Homo sapiens CUZD1, CUB and zona pellucida-like domain-containing protein 1 [Q86UP6]

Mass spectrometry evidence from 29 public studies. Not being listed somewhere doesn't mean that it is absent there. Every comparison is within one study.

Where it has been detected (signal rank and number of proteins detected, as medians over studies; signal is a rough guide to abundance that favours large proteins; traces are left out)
  municipal wastewater influent (microbial community with Homo sapiens): rank 23 of 9000 (1 study)
  stool: rank 53 of 370 (1 study)
  feces (microbial community with Homo sapiens): rank 44 of 260 (5 studies, 17 to 160)
  exocrine pancreas: rank 280 of 5800 (2 studies, 110 to 460)
  gut microbiome (microbial community with Homo sapiens): rank 140 of 790 (1 study)
  feces: rank 140 of 610 (1 study)
  pancreatic islets: rank 700 of 4700 (3 studies, 670 to 960)
  stool microbiome (microbial community with Homo sapiens): rank 320 of 720 (1 study)
  pancreas: rank 760 of 2600 (5 studies, 120 to 830)
  exocrine pancreas parenchyma: rank 920 of 2500 (1 study)
  pancreatic tumor: rank 2700 of 8200 (2 studies, 1700 to 3700)
  pancreatic stroma: rank 2700 of 5300 (1 study)

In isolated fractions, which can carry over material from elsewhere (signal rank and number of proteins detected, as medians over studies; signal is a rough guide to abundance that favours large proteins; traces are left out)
  feces, insoluble pellet (microbial community with Homo sapiens): rank 16 of 67 (1 study)
  wastewater, soluble fraction (Homo sapiens with Sus scrofa with Gallus gallus with Bos taurus with Rattus norvegicus with Mus musculus): rank 63 of 620 (1 study)

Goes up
  iPSC 201B7 vs parental dermal fibroblasts, in human induced pluripotent stem cells 201B7 vs human dermal fibroblasts HDF1388 in culture: quantified only in iPSC (n=3)
  April vs December sampling, in 0.2 µm-filtered soluble fraction of 24-h composite wastewater from the inlets of 10 wastewater treatment plants in Catalonia: 2.2-fold (n=10)

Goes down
  embryoid body differentiation vs undifferentiated stem cells, in embryoid bodies differentiated from human H9 embryonic stem cells vs human H9 embryonic stem cells: 2.9-fold (n=3)
  neoplastic parenchyma vs histologically healthy acinar parenchyma, in microdissected parenchymal regions of pancreas from pancreatic ductal adenocarcinoma patients: 5.8-fold (n=9)
  Ngn2-induced neurons (18 days) vs hiPSCs, in human hiPSC-derived Ngn2-induced neurons vs human hiPSCs: 45-fold (n=2)
  day 17 of differentiation vs day 0, in human induced pluripotent stem cells differentiated into keratinocytes in culture: quantified only in Day 0 (n=5)
  day 13 of differentiation vs day 0 iPSCs, in human Ff-I01 iPSCs differentiated into hepatocyte-like cells in 2D culture: 7.9-fold (n=3)
  day 17 of differentiation vs day 0 iPSCs, in human Ff-I01 iPSCs differentiated into hepatocyte-like cells in 2D culture: 12-fold (n=2)
  day 21 of differentiation vs day 0 iPSCs, in human Ff-I01 iPSCs differentiated into hepatocyte-like cells in 2D culture: 4.3-fold (n=3)
  pancreatic ductal adenocarcinoma vs normal, in formalin-fixed paraffin-embedded pancreas tissue from people: quantified only in normal (n=9)

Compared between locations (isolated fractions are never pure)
  ductal organoids vs exocrine tissue, in Homo sapiens: quantified only in Exocrine tissue (n=2)
  islets vs exocrine tissue, non-pregnant, in Homo sapiens: 14-fold lower (n=6)